Schizosaccharomyces pombe SPAC4H3.08, Uncharacterized oxidoreductase C4H3.08 [Q10216]

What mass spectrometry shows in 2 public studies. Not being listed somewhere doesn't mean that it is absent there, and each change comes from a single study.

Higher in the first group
- phosphate-free medium for 4 h vs before starvation, in Schizosaccharomyces pombe whole-cell lysates: 3×
- phosphate-free medium for 8 h vs before starvation, in Schizosaccharomyces pombe whole-cell lysates: 12×
- phosphate-free medium for 12 h vs before starvation, in Schizosaccharomyces pombe whole-cell lysates: 15×
- phosphate-free medium for 24 h vs before starvation, in Schizosaccharomyces pombe whole-cell lysates: 17×
- phosphate starvation for 12 h vs phosphate-replete medium, in culture medium of Schizosaccharomyces pombe cells grown in defined synthetic medium for 12 h: 7.1× (n=3)